Title: Lipids of human superior parietal grey matter from neurologically normal donors (positive-ion LC-MS) (1 to 215 of 430)

Postmortem superior parietal grey matter from age-matched, neurologically normal donors was extracted with MTBE/methanol. Lipids were profiled by reversed-phase LC-MS/MS in positive ion mode against class-specific internal standards. The parietal lobe is less affected than the frontal lobe in behavioural-variant frontotemporal dementia, and these donors served as controls.

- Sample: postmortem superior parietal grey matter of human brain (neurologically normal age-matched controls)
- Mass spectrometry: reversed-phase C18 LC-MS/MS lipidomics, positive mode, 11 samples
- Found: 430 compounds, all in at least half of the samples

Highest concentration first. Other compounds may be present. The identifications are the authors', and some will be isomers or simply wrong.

PC 34:1; PC 16:0_16:0; PE P-18:0_22:6; SM 18:1;O2/18:0; PC 36:1; PE P-18:1_18:1; PE P-18:1_20:5; PE P-18:1_22:3; PE P-18:0_20:4; PE P-18:1_22:4; PE P-18:0_22:5; HexCer 18:1;O2/24:2; PE P-18:0_22:4; PC 34:0; HexCer 18:2;O2/24:0;O; PC 18:1_18:1; PC 38:4; PE P-16:0_18:1; PC 32:1; PE P-18:1_20:4; PE P-18:1_22:6; PC 36:4; Hex2Cer 18:1;O2/18:0.
HexCer 18:1;O2/24:0;O; PE P-16:0_22:4; PC 34:2; HexCer 43:4;O3; PE P-18:0_18:1; PE P-16:0_20:1; PC 38:6; SM 38:1;O2; HexCer 18:1;O2/23:0;O; PC 36:3; PC 15:0_20:4; PC 22:5_13:0; Hex2Cer 20:1;O2/18:0; PC 30:0; Hex2Cer 18:1;O2/24:1; PE P-18:1_20:1; TG 16:0_17:0_18:1; HexCer 18:1;O2/26:3; PC 18:0_22:6; SHexCer 18:1;O2/24:1; HexCer 18:1;O2/26:2; HexCer 18:2;O2/24:6; HexCer 18:1;O2/25:2.
HexCer 19:2;O2/25:0;O; HexCer 18:2;O2/25:0;O; DG 16:0_18:2; PC 16:0_18:3; PE P-20:3_22:4; HexCer 18:1;O2/22:0;O; HexCer 18:2;O2/18:2; PC 38:5; PE P-16:0_20:4; HexCer 18:1;O2/25:0;O; SM 20:1;O2/14:0; PC 15:0_22:4; PC 35:6; PC 15:0_16:0; PC 17:1_16:0; PC 17:0_18:1; SM 18:1;O2/20:3; DG 18:0_20:4; PC O-34:1; SHexCer 18:1;O2/18:0; PE P-18:1_20:2; HexCer 18:0;O3/24:1; HexCer 18:0;O2/26:6.
SHexCer 18:2;O2/24:0;O; PC 18:0_18:3; SM 18:2;O2/18:0; SHexCer 18:1;O2/24:0;O; DG 16:0_18:0; SM 43:2;O2; PC 40:7; PE 18:0p_20:1; TG 16:0_16:0_16:0; DG 18:0_18:0; PC 33:2; Hex2Cer 18:1;O2/25:1; TG 16:0_16:0_18:0; LPC 16:0; HexCer 46:4;O3; SHexCer 18:1;O2/25:1; PC 15:0_18:1; TG 18:1_18:1_18:2; CE 18:2; PC 18:0_20:3; PE P-18:1_16:1; CE 20:4; SM 18:1;O2/22:3.
TG 16:0_18:1_18:2; SM 44:2;O2; PC 18:4_16:0; Hex2Cer 18:1;O2/26:1; PC 18:1_13:0; PC O-40:3; HexCer 18:2;O2/24:1; PE P-18:1_18:2; PC 15:0_22:5; PC 18:0_20:2; TG 15:0_16:0_16:0; PC 33:0; SHexCer 18:1;O2/26:1; HexCer 18:1;O2/24:3; HexCer 18:2;O2/24:2; PE P-20:1_22:4; TG 14:0_16:0_16:0; PC 16:0_20:5; LPC 18:1; SM 36:0;O2; DG 16:0_18:1; PC 16:0_22:5; CE 0:0.
PE P-18:1_22:1; SHexCer 36:0;O2; SM 18:1;O2/22:0; PC 18:0_13:0; SHexCer 18:1;O2/24:2; SHexCer 44:2;O2;O; SHexCer 18:1;O2/24:0; PE P-18:1_17:0; DG 16:0_16:0; HexCer 18:1;O2/26:0;O; SHexCer 18:1;O2/23:0;O; TG 16:0_16:0_18:1; PC 18:1_20:3; HexCer 18:1;O2/24:4; HexCer 18:1;O2/18:1; HexCer 18:2;O2/18:0; SM 32:4;O2; PC 18:3_22:6; SHexCer 19:2;O2/24:0;O; Hex2Cer 18:1;O2/24:0; TG 16:0_8:0_12:0; HexCer 18:1;O2/23:1; HexCer 18:1;O2/18:0;O.
TG 16:0_16:0_17:0; TG 18:1_18:2_18:2; PC O-16:0_16:0; TG 16:0_16:1_18:1; TG 10:0_12:0_12:0; PC O-16:2_18:0; CE 18:1; TG 18:2_18:2_18:2; HexCer 18:2;O2/23:1; TG 16:0_18:2_18:2; PE P-20:0_22:4; TG 14:0_16:0_18:1; HexCer 18:2;O2/23:0;O; PE P-18:1_22:5; TG 12:0_12:0_14:0; DG 18:0_18:1; PC 20:3_20:4; SHexCer 18:2;O2/24:1; PC O-44:6; SM 18:1;O2/24:2; LPC 18:0; PC 18:2_13:0; TG 14:0_15:0_16:0.
TG 18:0_18:0_18:1; SM 35:1;O2; SHexCer 18:1;O2/25:0;O; TG 14:0_14:0_16:0; TG 8:0_12:0_12:0; SM 34:0;O2; SM 18:2;O2/18:2; PC 15:0_20:3; PC 18:1_14:2; PE P-16:0_16:1; HexCer 46:4;O2; TG 15:0_16:0_16:1; CE 22:6; PC 20:3_22:6; DG 16:0_20:4; PC 17:1_18:1; HexCer 18:2;O2/25:1; TG 16:0_16:0_17:1; PC O-34:0; SM 38:2;O2; TG 16:0_18:1_18:1; TG 12:0_14:0_14:0; DG 18:0_22:6.
TG 16:0_16:1_16:1; DG 18:1_20:4; TG 14:0_16:0_16:1; HexCer 44:2;O3; HexCer 18:1;O2/20:1; HexCer 18:2;O2/22:1; TG 18:1_18:1_18:1; SM 40:2;O2; PC 20:4_20:4; PC O-16:1_16:0; PE P-18:1_17:1; PC 18:0_18:0; HexCer 18:1;O2/20:0; SM 37:1;O2; PC O-36:3; SHexCer 18:1;O2/25:0; TG 16:1_16:1_17:0; TG 12:0_14:0_16:0; HexCer 43:2;O3; SHexCer 18:1;O2/22:0;O; PC 18:0_22:5; PC O-42:3; SM 20:1;O2/24:3.
TG 16:0_16:0_24:1; CE 24:5; DG 18:1_18:1; TG 16:0_18:1_20:4; PC O-18:3_18:1; CE 22:5; SM 20:0;O2/18:0; Hex2Cer 18:1;O2/25:0.

Phosphatidylcholines such as PC 34:1 and ethanolamine plasmalogens with 22:6, 20:4 and 22:4 chains dominate, which is typical of grey matter membranes. Galactosylceramides and sulfatides from myelinated fibres within the cortex appear lower down. Free cholesterol ranks far below its known brain abundance because it is poorly captured by this method.